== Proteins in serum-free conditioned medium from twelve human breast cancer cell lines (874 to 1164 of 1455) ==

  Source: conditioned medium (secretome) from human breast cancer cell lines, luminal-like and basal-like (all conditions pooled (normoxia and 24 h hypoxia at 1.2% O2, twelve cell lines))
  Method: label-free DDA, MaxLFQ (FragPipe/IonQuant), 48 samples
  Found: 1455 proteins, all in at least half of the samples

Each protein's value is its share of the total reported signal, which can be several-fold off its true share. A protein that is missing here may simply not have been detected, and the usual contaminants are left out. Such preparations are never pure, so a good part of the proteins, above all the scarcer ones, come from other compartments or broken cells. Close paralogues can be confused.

symbol	accession	abundance (ppm)	found in	annotated in
PACSIN2	Q9UNF0	170	42/48	cytoplasm and cytoskeleton
MTHFD1	P11586	170	41/48	cytoplasm
FAH	P16930	170	37/48	
SQSTM1	Q13501	170	39/48	cytoplasmic vesicle and autophagosome
MBTPS1	Q14703	170	38/48	endoplasmic reticulum and Golgi
CHORDC1	Q9UHD1	170	42/48	
SERPINB1	P30740	170	39/48	secreted and cytoplasm
CDH3	P22223	170	26/48	cell membrane
EIF4A3	P38919	170	42/48	nucleus and cytoplasm
GYG1	P46976	170	38/48	cytoplasm and nucleus
LRRFIP1	Q32MZ4	170	42/48	nucleus and cytoplasm
PRKAR2A	P13861	170	41/48	cytoplasm and cell membrane
MRPL12	P52815	170	24/48	mitochondrion
LACTB2	Q53H82	170	39/48	mitochondrion
CTSV	O60911	170	33/48	lysosome
SNRPA1	P09661	170	41/48	nucleus
STAU1	O95793	170	41/48	cytoplasm and rough endoplasmic reticulum
HEBP2	Q9Y5Z4	170	41/48	cytoplasm and mitochondrion
LSM5	Q9Y4Y9	170	32/48	nucleus
EPPK1	P58107	170	30/48	cytoplasm and cytoskeleton
PPP1CB	P62140	170	33/48	cytoplasm and nucleus
UCHL3	P15374	170	40/48	cytoplasm
SORT1	Q99523	170	30/48	Golgi and endosome membrane
ECH1	Q13011	160	37/48	mitochondrion and peroxisome
CARS1	P49589	160	42/48	cytoplasm
CPSF6	Q16630	160	43/48	nucleus and nucleoplasm
NRDC	O43847	160	46/48	mitochondrion and cell projection
DDX5	P17844	160	36/48	nucleus and nucleolus
NECTIN2	Q92692	160	36/48	cell membrane
HAGH	Q16775	160	40/48	mitochondrion and cytoplasm
UGDH	O60701	160	31/48	
LPP	Q93052	160	46/48	nucleus and cytoplasm
GM2A	P17900	160	31/48	lysosome
RANBP3	Q9H6Z4	160	35/48	cytoplasm and nucleus
AP2A1	O95782	160	45/48	cell membrane and membrane
CSTF1	Q05048	160	42/48	nucleus
SRSF11	Q05519	160	40/48	nucleus
CLSTN2	Q9H4D0	160	26/48	postsynaptic cell membrane and endoplasmic reticulum
PSMC5	P62195	160	44/48	cytoplasm and nucleus
RAB1A	P62820	160	37/48	Golgi and endoplasmic reticulum
HDLBP	Q00341	160	43/48	cytoplasm and nucleus
SRI	P30626	160	36/48	cytoplasm and sarcoplasmic reticulum membrane
EIF3F	O00303	160	39/48	cytoplasm
EFTUD2	Q15029	160	42/48	nucleus
TCOF1	Q13428	160	37/48	nucleus and nucleolus
COPS2	P61201	160	44/48	cytoplasm and nucleus
PRPS2	P11908	160	37/48	
PSIP1	O75475	160	32/48	nucleus
CANX	P27824	160	41/48	endoplasmic reticulum and mitochondrion
EHD1	Q9H4M9	160	43/48	recycling endosome membrane and early endosome membrane
CDK1	P06493	160	33/48	nucleus and cytoplasm
PSMD12	O00232	160	42/48	
PSMD13	Q9UNM6	160	46/48	
BLMH	Q13867	160	30/48	cytoplasm and cytoplasmic granule
PDXDC1	Q6P996	160	33/48	
MCM2	P49736	160	38/48	nucleus and chromosome
EIF2A	Q9BY44	160	45/48	
NIF3L1	Q9GZT8	160	42/48	cytoplasm and nucleus
ENO2	P09104	160	34/48	cytoplasm and cell membrane
BCLAF1	Q9NYF8	160	41/48	cytoplasm and nucleus
PRKDC	P78527	150	42/48	nucleus and nucleolus
SEMA4B	Q9NPR2	150	31/48	membrane
ERO1A	Q96HE7	150	38/48	endoplasmic reticulum and Golgi
C3	P01024	150	28/48	secreted and cell surface
BSG	P35613	150	33/48	melanosome and cell membrane
SNX3	O60493	150	41/48	early endosome and cytoplasmic vesicle
EXT2	Q93063	150	37/48	Golgi and endoplasmic reticulum
TBCB	Q99426	150	43/48	cytoplasm and cytoskeleton
IDI1	Q13907	150	40/48	peroxisome
MCM3	P25205	150	36/48	nucleus and chromosome
EIF5B	O60841	150	37/48	cytoplasm
GSS	P48637	150	35/48	
BTD	P43251	150	36/48	secreted and extracellular space
PREP	P48147	150	45/48	cytoplasm
COPZ1	P61923	150	35/48	cytoplasm and Golgi
ANP32E	Q9BTT0	150	35/48	cytoplasm and nucleus
HUWE1	Q7Z6Z7	150	37/48	cytoplasm and nucleus
EIF3E	P60228	150	42/48	cytoplasm and nucleus
UBE2V1	Q13404	150	35/48	nucleus
XPNPEP1	Q9NQW7	150	46/48	cytoplasm and cytosol
PIN4	Q9Y237	150	33/48	nucleus and nucleolus
DHX15	O43143	150	40/48	nucleus and nucleolus
FEN1	P39748	150	38/48	nucleus and nucleolus
LDLR	P01130	150	40/48	cell membrane and membrane
PRSS23	O95084	150	24/48	secreted
SNRNP200	O75643	150	41/48	nucleus
PAFAH1B1	P43034	150	44/48	cytoplasm and cytoskeleton
DDX39A	O00148	150	28/48	nucleus and cytoplasm
EEA1	Q15075	150	41/48	cytoplasm and early endosome membrane
PPP4R2	Q9NY27	150	34/48	cytoplasm and cytoskeleton
DSP	P15924	150	30/48	cell junction and desmosome
ADI1	Q9BV57	150	40/48	cytoplasm and nucleus
PSMD10	O75832	150	30/48	cytoplasm and nucleus
CCDC124	Q96CT7	150	39/48	cytoplasm and cytoskeleton
SMARCC2	Q8TAQ2	150	37/48	nucleus
DENR	O43583	140	40/48	cytoplasm
PTGR1	Q14914	140	38/48	cytoplasm
PPP1R7	Q15435	140	42/48	nucleus
HMGCS1	Q01581	140	38/48	cytoplasm
TSNAX	Q99598	140	40/48	cytoplasm and perinuclear region
SRRM2	Q9UQ35	140	41/48	nucleus
PFDN5	Q99471	140	38/48	nucleus and cytoplasm
VPS29	Q9UBQ0	140	40/48	cytoplasm and membrane
SLC1A5	Q15758	140	45/48	cell membrane and melanosome
CTSH	P09668	140	33/48	lysosome
U2AF1	Q01081	140	26/48	nucleus
ADSL	P30566	140	39/48	
PSMD7	P51665	140	40/48	
ARPC1A	Q92747	140	37/48	cytoplasm and cytoskeleton
IMPA1	P29218	140	35/48	cytoplasm
GNB2	P62879	140	34/48	cytoplasm and perinuclear region
CSTF2	P33240	140	37/48	nucleus
FUBP1	Q96AE4	140	38/48	nucleus
UROD	P06132	140	38/48	cytoplasm and cytosol
RPL23A	P62750	140	27/48	cytoplasm and nucleus
MCTS1	Q9ULC4	140	35/48	cytoplasm
GLRX3	O76003	140	40/48	cytoplasm and cytosol
LYPLA1	O75608	140	32/48	cytoplasm and cell membrane
IARS1	P41252	140	41/48	cytoplasm and cytosol
XRN2	Q9H0D6	140	41/48	nucleus and nucleolus
APOE	P02649	140	26/48	secreted and extracellular space
PYGL	P06737	140	28/48	cytoplasm and cytosol
DDX1	Q92499	140	39/48	nucleus and cytoplasm
C11orf54	Q9H0W9	140	40/48	nucleus and cytoplasm
PGRMC1	O00264	140	30/48	microsome membrane and smooth endoplasmic reticulum membrane
HNRNPUL1	Q9BUJ2	140	38/48	nucleus
GLA	P06280	140	42/48	lysosome
PLS1	Q14651	140	29/48	cytoplasm and cell projection
DLG1	Q12959	130	37/48	cell membrane and basolateral cell membrane
UBE2M	P61081	130	29/48	
NUDCD1	Q96RS6	130	44/48	cytoplasm and nucleus
AP1M2	Q9Y6Q5	130	30/48	Golgi and cytoplasmic vesicle
ATRN	O75882	130	43/48	cell membrane and secreted
RPA3	P35244	130	37/48	nucleus
B4GAT1	O43505	130	31/48	Golgi
THUMPD1	Q9NXG2	130	37/48	
TPP2	P29144	130	45/48	cytoplasm and nucleus
GLB1	P16278	130	36/48	lysosome and cytoplasm
SUGT1	Q9Y2Z0	130	37/48	cytoplasm and nucleus
EIF4E	P06730	130	34/48	cytoplasm and p-body
MAN1B1	Q9UKM7	130	31/48	endoplasmic reticulum
CAMK2D	Q13557	130	26/48	cell membrane and sarcolemma
NEU1	Q99519	130	31/48	lysosome and cell membrane
PPP3CA	Q08209	130	37/48	cytoplasm and cell membrane
PDXK	O00764	130	34/48	cytoplasm and cytosol
ATP1A1	P05023	130	42/48	cell membrane and basolateral cell membrane
RAB5C	P51148	130	37/48	cell membrane and early endosome membrane
DARS1	P14868	130	41/48	cytoplasm and cytosol
NPM3	O75607	130	29/48	nucleus and nucleolus
GCSH	P23434	130	31/48	mitochondrion
PPIL3	Q9H2H8	130	35/48	
ARPC5L	Q9BPX5	130	31/48	cytoplasm and cytoskeleton
AP1G1	O43747	130	33/48	Golgi and cytoplasmic vesicle
PYM1	Q9BRP8	130	37/48	cytoplasm and nucleus
GBE1	Q04446	130	38/48	
COPS6	Q7L5N1	130	38/48	nucleus and cytoplasm
HTATSF1	O43719	130	37/48	nucleus and chromosome
RPL8	P62917	130	31/48	cytoplasm
BTF3	P20290	130	34/48	cytoplasm and nucleus
TWF2	Q6IBS0	130	36/48	cytoplasm and cytoskeleton
PSMD9	O00233	130	40/48	
RPL19	P84098	130	35/48	cytoplasm
VARS1	P26640	130	45/48	
SF3B6	Q9Y3B4	130	32/48	nucleus
ATP6AP2	O75787	130	37/48	endoplasmic reticulum and lysosome
COX5A	P20674	130	33/48	mitochondrion
GSR	P00390	130	32/48	mitochondrion and cytoplasm
GET3	O43681	130	38/48	cytoplasm and endoplasmic reticulum
UBA3	Q8TBC4	130	40/48	
ABCF1	Q8NE71	120	34/48	cytoplasm and nucleus
C1QBP	Q07021	120	32/48	mitochondrion and nucleus
BZW2	Q9Y6E2	120	36/48	cytoplasm
NT5DC1	Q5TFE4	120	31/48	
SART1	O43290	120	35/48	nucleus
CSF1	P09603	120	25/48	cell membrane and secreted
CYFIP1	Q7L576	120	36/48	cytoplasm and perinuclear region
CTBS	Q01459	120	32/48	lysosome
SCFD1	Q8WVM8	120	41/48	cytoplasm and endoplasmic reticulum
UPF1	Q92900	120	43/48	cytoplasm and p-body
PPP1R12A	O14974	120	37/48	cytoplasm and cytoskeleton
GPS1	Q13098	120	39/48	cytoplasm and nucleus
CAPG	P40121	120	28/48	nucleus and cytoplasm
ARF3	P61204	120	30/48	Golgi and cytoplasm
ISYNA1	Q9NPH2	120	29/48	cytoplasm
GLG1	Q92896	120	40/48	Golgi and cytoplasm
RPE	Q96AT9	120	34/48	
HLA-B	P01889	120	29/48	cell membrane and endoplasmic reticulum
RPS6	P62753	120	24/48	cytoplasm and nucleus
BAG6	P46379	120	35/48	cytoplasm and cytosol
NLN	Q9BYT8	120	41/48	mitochondrion and cytoplasm
CIAPIN1	Q6FI81	120	34/48	cytoplasm and nucleus
NHERF2	Q15599	120	32/48	endomembrane system and nucleus
PFAS	O15067	120	43/48	cytoplasm
UBE2K	P61086	120	33/48	cytoplasm
RCN2	Q14257	120	27/48	endoplasmic reticulum
TBL1XR1	Q9BZK7	120	35/48	nucleus
PRKAR1A	P10644	120	34/48	cell membrane
AP2M1	Q96CW1	120	35/48	cell membrane and membrane
ACY1	Q03154	120	26/48	cytoplasm
CDC5L	Q99459	120	32/48	nucleus and cytoplasm
NAGK	Q9UJ70	120	33/48	
MB	P02144	120	26/48	cytoplasm and sarcoplasm
TATDN1	Q6P1N9	120	34/48	nucleus
SEC16A	O15027	120	35/48	endoplasmic reticulum and Golgi
LSM8	O95777	120	26/48	nucleus
MCM7	P33993	120	34/48	nucleus and chromosome
SRRT	Q9BXP5	120	36/48	nucleus and nucleoplasm
COPS4	Q9BT78	120	41/48	cytoplasm and nucleus
MYCBP	Q99417	120	31/48	cytoplasm and nucleus
FTH1	P02794	120	31/48	cytoplasm and lysosome
ACBD3	Q9H3P7	120	36/48	Golgi and mitochondrion
SEMA3C	Q99985	110	34/48	secreted
DNAJB11	Q9UBS4	110	28/48	endoplasmic reticulum
AIP	O00170	110	33/48	cytoplasm
EXT1	Q16394	110	39/48	Golgi and endoplasmic reticulum
PPIH	O43447	110	36/48	nucleus and cytoplasm
RPL38	P63173	110	30/48	cytoplasm
RAP1B	P61224	110	34/48	cell membrane and cytoplasm
TXLNA	P40222	110	35/48	
TIMM8A	O60220	110	26/48	mitochondrion
ENAH	Q8N8S7	110	39/48	cytoplasm and cytoskeleton
ERAP1	Q9NZ08	110	28/48	endoplasmic reticulum
RPL18	Q07020	110	26/48	cytoplasm and cytosol
CKS1B	P61024	110	28/48	
ENOPH1	Q9UHY7	110	32/48	cytoplasm and nucleus
GALNT2	Q10471	110	34/48	Golgi and secreted
MANBA	O00462	110	33/48	lysosome
RALA	P11233	110	27/48	cell membrane and cleavage furrow
VPS28	Q9UK41	110	33/48	cell membrane and late endosome membrane
SUMF2	Q8NBJ7	110	39/48	endoplasmic reticulum
RPL21	P46778	110	31/48	cytoplasm and cytosol
SNX2	O60749	110	35/48	early endosome membrane and cell projection
VTA1	Q9NP79	110	34/48	cytoplasm and endosome membrane
CHD4	Q14839	110	33/48	nucleus and cytoplasm
PBDC1	Q9BVG4	110	30/48	
DNAJA1	P31689	110	35/48	membrane and cytoplasm
CKB	P12277	110	25/48	cytoplasm and cytosol
MVP	Q14764	110	32/48	cytoplasm and nucleus
SBDS	Q9Y3A5	110	35/48	cytoplasm and nucleus
ALDH7A1	P49419	110	35/48	cytoplasm and cytosol
TES	Q9UGI8	110	31/48	cytoplasm and cell junction
CHMP5	Q9NZZ3	110	30/48	cytoplasm and cytosol
PIN1	Q13526	110	34/48	nucleus and cytoplasm
TJP2	Q9UDY2	110	39/48	cell junction and adherens junction
GALNS	P34059	110	36/48	lysosome
ZNF185	O15231	110	29/48	cytoplasm and cytoskeleton
TFG	Q92734	110	38/48	endoplasmic reticulum
GALNT6	Q8NCL4	110	32/48	Golgi
PPA2	Q9H2U2	110	37/48	mitochondrion
MAN2A1	Q16706	110	42/48	Golgi
YBX3	P16989	110	31/48	cytoplasm and nucleus
CFL2	Q9Y281	110	31/48	nucleus and cytoplasm
UBE2Z	Q9H832	110	35/48	cytoplasm and nucleus
STK26	Q9P289	110	30/48	cytoplasm and Golgi
BCCIP	Q9P287	110	35/48	nucleus and cytoplasm
PNN	Q9H307	110	24/48	nucleus and cell junction
PTPN11	Q06124	100	40/48	cytoplasm and nucleus
NEO1	Q92859	100	28/48	cell membrane
TARDBP	Q13148	100	41/48	nucleus and cytoplasm
LRRC47	Q8N1G4	100	33/48	
XYLT2	Q9H1B5	100	28/48	Golgi and secreted
HNRNPA0	Q13151	100	29/48	nucleus
LARP1	Q6PKG0	100	40/48	cytoplasm and cytoplasmic granule
MARCKS	P29966	100	29/48	cell membrane and cytoplasm
FHL2	Q14192	100	24/48	cytoplasm and nucleus
MRTO4	Q9UKD2	100	37/48	nucleus and nucleolus
UQCRH	P07919	100	27/48	mitochondrion
SMC3	Q9UQE7	100	34/48	nucleus and chromosome
ADPRS	Q9NX46	100	36/48	nucleus and cytoplasm
NPEPL1	Q8NDH3	100	24/48	
SNX12	Q9UMY4	100	37/48	membrane
INHBB	P09529	100	28/48	secreted
DDX21	Q9NR30	100	30/48	nucleus and nucleolus
CDC42	P60953	100	37/48	cell membrane and cytoplasm
CAD	P27708	100	40/48	cytoplasm and nucleus
BROX	Q5VW32	100	31/48	nucleus
MINPP1	Q9UNW1	100	35/48	endoplasmic reticulum and secreted
TCERG1	O14776	100	37/48	nucleus
POLE3	Q9NRF9	99	33/48	nucleus
TJP1	Q07157	99	38/48	cell membrane and cell junction
RALY	Q9UKM9	98	27/48	nucleus
RPS4X	P62701	98	29/48	cytoplasm and nucleus
COPS8	Q99627	97	31/48	cytoplasm and nucleus
RPL10	P27635	97	26/48	cytoplasm
MKI67	P46013	97	34/48	chromosome and nucleus
DCTN1	Q14203	97	38/48	cytoplasm and cytoskeleton
GFPT1	Q06210	97	36/48	
SNW1	Q13573	97	38/48	nucleus
DIAPH1	O60610	97	39/48	cell membrane and cell projection
METRNL	Q641Q3	96	26/48	secreted
GALNT7	Q86SF2	96	30/48	Golgi